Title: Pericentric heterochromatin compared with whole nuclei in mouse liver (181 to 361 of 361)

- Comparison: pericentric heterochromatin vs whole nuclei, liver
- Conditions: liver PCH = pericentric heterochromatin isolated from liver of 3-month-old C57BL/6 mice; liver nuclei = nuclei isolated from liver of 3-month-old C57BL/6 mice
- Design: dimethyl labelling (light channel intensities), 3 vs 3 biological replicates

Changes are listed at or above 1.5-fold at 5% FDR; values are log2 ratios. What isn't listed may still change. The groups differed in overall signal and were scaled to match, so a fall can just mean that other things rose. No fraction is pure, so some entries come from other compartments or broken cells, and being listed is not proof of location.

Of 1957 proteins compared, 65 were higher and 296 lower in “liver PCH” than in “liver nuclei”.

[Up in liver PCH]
- Acp5 Tartrate-resistant acid phosphatase type 5; +3.0, 3/3 agree
- Nup210 Nuclear pore membrane glycoprotein 210; +2.8, 3/3 agree
- H2az2/H2az1 Histone H2A.V; +2.7, 3/3 agree
- Dek Protein DEK; +2.7, 3/3 agree
- Chd4 Chromodomain-helicase-DNA-binding protein 4; +2.3, 3/3 agree

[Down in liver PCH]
- Cbr1 Carbonyl reductase [NADPH] 1; -5.2, 2/2 agree
- Ugt3a2 UDP-glucuronosyltransferase 3A2; -5.2, 2/2 agree
- Hadh Hydroxyacyl-coenzyme A dehydrogenase, mitochondrial; -5.1, 3/3 agree
- Ogdh 2-oxoglutarate dehydrogenase complex component E1; -5.1, 2/2 agree
- Alb Albumin; -5.1, 3/3 agree
- Ndrg2 Protein NDRG2; -5.1, 3/3 agree
- Eif3c Eukaryotic translation initiation factor 3 subunit C; -5.1, 2/2 agree
- Anxa6 Annexin A6; -5.1, 3/3 agree
- Cyp2d10 Cytochrome P450 2D10; -5.1, 3/3 agree
- Ephx2 Bifunctional epoxide hydrolase 2; -5.1, 2/2 agree
- Psmc4 26S proteasome regulatory subunit 6B; -5.1, 3/3 agree
- Idh2 Isocitrate dehydrogenase [NADP], mitochondrial; -5.1, 3/3 agree
- Psma4 Proteasome subunit alpha type-4; -5.0, 2/2 agree
- Lsm8 U6 snRNA-associated Sm-like protein LSm8; -4.9, 3/3 agree
- Psma2 Proteasome subunit alpha type-2; -4.9, 2/2 agree
- Rdh7 Retinol dehydrogenase 7; -4.9, 3/3 agree
- Pml Protein PML; -4.8, 3/3 agree
- Psmb3 Proteasome subunit beta type-3; -4.8, 3/3 agree
- Hsp90ab1 Heat shock protein HSP 90-beta; -4.7, 3/3 agree
- Tial1 Nucleolysin TIAR; -4.7, 3/3 agree
- Psmc5 26S proteasome regulatory subunit 8; -4.7, 3/3 agree
- Echs1 Enoyl-CoA hydratase, mitochondrial; -4.7, 2/2 agree
- Psma1 Proteasome subunit alpha type-1; -4.7, 2/2 agree
- Acsl1 Long-chain-fatty-acid--CoA ligase 1; -4.6, 3/3 agree
- Timm13 Mitochondrial import inner membrane translocase subunit Tim13; -4.6, 2/2 agree
- Apoe Apolipoprotein E; -4.6, 3/3 agree
- Pabpn1 Polyadenylate-binding protein 2; -4.6, 3/3 agree
- Acox1 Peroxisomal acyl-coenzyme A oxidase 1; -4.6, 3/3 agree
- Pon1 Serum paraoxonase/arylesterase 1; -4.6, 3/3 agree
- Cct6a T-complex protein 1 subunit zeta; -4.5, 3/3 agree
- Ctsb Cathepsin B; -4.4, 3/3 agree
- Fah Fumarylacetoacetase; -4.4, 3/3 agree
- Zc3hc1 Zinc finger C3HC-type protein 1; -4.4, 3/3 agree
- Cth Cystathionine gamma-lyase; -4.4, 3/3 agree
- Faah Fatty-acid amide hydrolase 1; -4.4, 3/3 agree
- Cct2 T-complex protein 1 subunit beta; -4.4, 3/3 agree
- Actr1b Beta-centractin; -4.3, 3/3 agree
- Ppp1r8 Nuclear inhibitor of protein phosphatase 1; -4.3, 3/3 agree
- Eef2 Elongation factor 2; -4.3, 3/3 agree
- Acat1 Acetyl-CoA acetyltransferase, mitochondrial; -4.1, 3/3 agree
- Psma5 Proteasome subunit alpha type-5; -4.1, 3/3 agree
- Psma6 Proteasome subunit alpha type-6; -4.0, 3/3 agree
- Rbm3 RNA-binding protein 3; -4.0, 3/3 agree
- Srsf1 Serine/arginine-rich splicing factor 1; -4.0, 3/3 agree
- Por NADPH--cytochrome P450 reductase; -3.9, 3/3 agree
- Comt Catechol O-methyltransferase; -3.9, 3/3 agree
- Prdx1 Peroxiredoxin-1; -3.9, 3/3 agree
- Gls2 Glutaminase liver isoform, mitochondrial; -3.9, 3/3 agree
- Hspa1a/Hspa1b Heat shock 70 kDa protein 1A; -3.9, 3/3 agree
- Hspa5 Endoplasmic reticulum chaperone BiP; -3.9, 3/3 agree
- Rgn Regucalcin; -3.8, 3/3 agree
- Hsd11b1 11-beta-hydroxysteroid dehydrogenase 1; -3.8, 3/3 agree
- Hadhb Trifunctional enzyme subunit beta, mitochondrial; -3.7, 3/3 agree
- Atp5f1d ATP synthase F(1) complex subunit delta, mitochondrial; -3.7, 3/3 agree
- Hnrnph3 Heterogeneous nuclear ribonucleoprotein H3; -3.7, 3/3 agree
- Strap Serine-threonine kinase receptor-associated protein; -3.7, 3/3 agree
- Atp5pd ATP synthase peripheral stalk subunit d, mitochondrial; -3.7, 3/3 agree
- Dazap1 DAZ-associated protein 1; -3.7, 3/3 agree
- Atp5f1a ATP synthase F(1) complex subunit alpha, mitochondrial; -3.6, 3/3 agree
- Eif3f Eukaryotic translation initiation factor 3 subunit F; -3.5, 3/3 agree
- Aldob Fructose-bisphosphate aldolase B; -3.5, 3/3 agree
- Cyb5a Cytochrome b5; -3.5, 3/3 agree
- Vcp Transitional endoplasmic reticulum ATPase; -3.5, 3/3 agree
- Eif3b Eukaryotic translation initiation factor 3 subunit B; -3.4, 3/3 agree
- Atp5f1b ATP synthase F(1) complex catalytic subunit beta, mitochondrial; -3.4, 3/3 agree
- Srsf9 Serine/arginine-rich splicing factor 9; -3.4, 3/3 agree
- Adh1 Alcohol dehydrogenase 1; -3.3, 3/3 agree
- Hpd 4-hydroxyphenylpyruvate dioxygenase; -3.3, 3/3 agree
- Gstp1/Gstp2 Glutathione S-transferase P 1; -3.2, 3/3 agree
- Canx Calnexin; -3.1, 3/3 agree
- Atp5f1c ATP synthase F(1) complex subunit gamma, mitochondrial; -3.1, 3/3 agree
- Cyb5r3 NADH-cytochrome b5 reductase 3; -3.1, 3/3 agree
- Glud1 Glutamate dehydrogenase 1, mitochondrial; -3.1, 3/3 agree
- Ass1 Argininosuccinate synthase; -3.1, 3/3 agree
- Fabp1 Fatty acid-binding protein, liver; -3.0, 3/3 agree
- Srsf6 Serine/arginine-rich splicing factor 6; -3.0, 3/3 agree
- Srsf5 Serine/arginine-rich splicing factor 5; -3.0, 3/3 agree
- Tra2a Transformer-2 protein homolog alpha; -3.0, 3/3 agree
- Tf Serotransferrin; -2.9, 3/3 agree
- Srsf7 Serine/arginine-rich splicing factor 7; -2.9, 3/3 agree
- Shmt2 Serine hydroxymethyltransferase, mitochondrial; -2.8, 3/3 agree
- Gapdh Glyceraldehyde-3-phosphate dehydrogenase; -2.7, 3/3 agree
- Kpna3 Importin subunit alpha-4; -2.7, 3/3 agree
- Hadha Trifunctional enzyme subunit alpha, mitochondrial; -2.6, 3/3 agree
- Rprd1b Regulation of nuclear pre-mRNA domain-containing protein 1B; -2.6, 3/3 agree
- Srsf2 Serine/arginine-rich splicing factor 2; -2.5, 3/3 agree
- Pabpc1 Polyadenylate-binding protein 1; -2.5, 3/3 agree
- Ywhaz 14-3-3 protein zeta/delta; -2.4, 3/3 agree
- Tra2b Transformer-2 protein homolog beta; -2.3, 3/3 agree
- Ccar2 Cell cycle and apoptosis regulator protein 2; -2.3, 3/3 agree
- Srrt Serrate RNA effector molecule homolog; -2.2, 3/3 agree

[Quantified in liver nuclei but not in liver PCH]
- Dnajc3 DnaJ homolog subfamily C member 3; 3/3 replicates
- Psmb8 Proteasome subunit beta type-8; 3/3 replicates
- Pccb Propionyl-CoA carboxylase beta chain, mitochondrial; 3/3 replicates
- Pcca Propionyl-CoA carboxylase alpha chain, mitochondrial; 3/3 replicates
- Hsd17b8 (3R)-3-hydroxyacyl-CoA dehydrogenase; 3/3 replicates
- Ces2g Carboxylic ester hydrolase; 3/3 replicates
- Pipox Peroxisomal sarcosine oxidase; 3/3 replicates
- Rab14 Ras-related protein Rab-14; 3/3 replicates
- S100a13 Protein S100-A13; 3/3 replicates
- Tcea1 Transcription elongation factor A protein 1; 3/3 replicates
- Ces1e Carboxylesterase 1E; 3/3 replicates
- Agxt2 Alanine--glyoxylate aminotransferase 2, mitochondrial; 3/3 replicates
- Keg1 Glycine N-acyltransferase-like protein Keg1; 3/3 replicates
- Erap1 Endoplasmic reticulum aminopeptidase 1; 3/3 replicates
- Ptgs1 Prostaglandin G/H synthase 1; 3/3 replicates
- Pgm1 Phosphoglucomutase-1; 3/3 replicates
- Serpinh1 Serpin H1; 3/3 replicates
- Isoc2a Isochorismatase domain-containing protein 2A; 3/3 replicates
- Tpt1 Translationally-controlled tumor protein; 3/3 replicates
- Metap2 Methionine aminopeptidase 2; 3/3 replicates
- Psmd4 26S proteasome non-ATPase regulatory subunit 4; 3/3 replicates
- Idh3a Isocitrate dehydrogenase [NAD] subunit alpha, mitochondrial; 3/3 replicates
- Bckdha 2-oxoisovalerate dehydrogenase subunit alpha, mitochondrial; 3/3 replicates
- Erp29 Endoplasmic reticulum resident protein 29; 3/3 replicates
- Acot13 Acyl-coenzyme A thioesterase 13; 3/3 replicates
- Hebp1 Heme-binding protein 1; 3/3 replicates
- Hsph1 Heat shock protein 105 kDa; 3/3 replicates
- Ctsh Pro-cathepsin H; 3/3 replicates
- Mad2l1bp MAD2L1-binding protein; 3/3 replicates
- Hibch 3-hydroxyisobutyryl-CoA hydrolase, mitochondrial; 3/3 replicates
- Mccc2 Methylcrotonoyl-CoA carboxylase beta chain, mitochondrial; 3/3 replicates
- Apoa2 Apolipoprotein A-II; 3/3 replicates
- Acadsb Short/branched chain specific acyl-CoA dehydrogenase, mitochondrial; 3/3 replicates
- Coq8a Atypical kinase COQ8A, mitochondrial; 3/3 replicates
- Rab11b/Rab11a Ras-related protein Rab-11B; 3/3 replicates
- Ech1 Delta(3,5)-Delta(2,4)-dienoyl-CoA isomerase, mitochondrial; 3/3 replicates
- Prdx2 Peroxiredoxin-2; 3/3 replicates
- Ogn Mimecan; 3/3 replicates
- Pitrm1 Presequence protease, mitochondrial; 3/3 replicates
- Htatip2 Protein HTATIP2; 3/3 replicates
- Kyat3 Kynurenine--oxoglutarate transaminase 3; 3/3 replicates
- Cnpy2 Protein canopy homolog 2; 3/3 replicates
- Slc25a20 Mitochondrial carnitine/acylcarnitine carrier protein; 3/3 replicates
- Ubqln1 Ubiquilin-1; 3/3 replicates
- Cyp2c67 Cytochrome P450, family 2, subfamily c, polypeptide 67; 3/3 replicates
- Grpel1 GrpE protein homolog 1, mitochondrial; 3/3 replicates
- Mia3 Transport and Golgi organization protein 1 homolog; 3/3 replicates
- Ugdh UDP-glucose 6-dehydrogenase; 3/3 replicates
- Aldh1a7 Aldehyde dehydrogenase, cytosolic 1; 3/3 replicates
- Psap Prosaposin; 3/3 replicates
- Pbld1 Phenazine biosynthesis-like domain-containing protein 1; 3/3 replicates
- Mcm4 DNA replication licensing factor MCM4; 3/3 replicates
- Rab18 Ras-related protein Rab-18; 3/3 replicates
- Cd74 H-2 class II histocompatibility antigen gamma chain; 3/3 replicates
- Mecr Enoyl-[acyl-carrier-protein] reductase, mitochondrial; 3/3 replicates
- Ppp4r2 Serine/threonine-protein phosphatase 4 regulatory subunit 2; 3/3 replicates
- Grhpr Glyoxylate reductase/hydroxypyruvate reductase; 3/3 replicates
- Aox3 Aldehyde oxidase 3; 3/3 replicates
- Hagh Hydroxyacylglutathione hydrolase, mitochondrial; 3/3 replicates
- Arpc3 Actin-related protein 2/3 complex subunit 3; 3/3 replicates
- Park7 Parkinson disease protein 7 homolog; 3/3 replicates
- Serpinc1 Antithrombin-III; 3/3 replicates
- Cryz Quinone oxidoreductase; 3/3 replicates
- Sar1a Small COPII coat GTPase SAR1A; 3/3 replicates
- Gcat 2-amino-3-ketobutyrate coenzyme A ligase, mitochondrial; 3/3 replicates
- Kng1 Kininogen-1; 3/3 replicates
- Trap1 Heat shock protein 75 kDa, mitochondrial; 3/3 replicates
- Mpst 3-mercaptopyruvate sulfurtransferase; 3/3 replicates
- Aadat Kynurenine/alpha-aminoadipate aminotransferase, mitochondrial; 3/3 replicates
- Ythdf1 YTH domain-containing family protein 1; 3/3 replicates
- Sirt3 NAD-dependent protein deacetylase sirtuin-3; 3/3 replicates
- Mrc1 Macrophage mannose receptor 1; 3/3 replicates
- Mup3 Major urinary protein 3; 3/3 replicates
- Cpox Oxygen-dependent coproporphyrinogen-III oxidase, mitochondrial; 3/3 replicates
- Hsdl2 Hydroxysteroid dehydrogenase-like protein 2; 3/3 replicates
- Itgb1 Integrin beta-1; 3/3 replicates
- Acad8 Isobutyryl-CoA dehydrogenase, mitochondrial; 3/3 replicates
- Flnb Filamin-B; 3/3 replicates
- Ctsa Lysosomal protective protein; 3/3 replicates
- Ces1c Carboxylesterase 1C; 3/3 replicates
- Qprt Nicotinate-nucleotide pyrophosphorylase [carboxylating]; 3/3 replicates
- Phyh Phytanoyl-CoA dioxygenase, peroxisomal; 3/3 replicates
- Nucb1 Nucleobindin-1; 3/3 replicates
- Pgrmc2 Membrane-associated progesterone receptor component 2; 3/3 replicates
- Amacr Alpha-methylacyl-CoA racemase; 3/3 replicates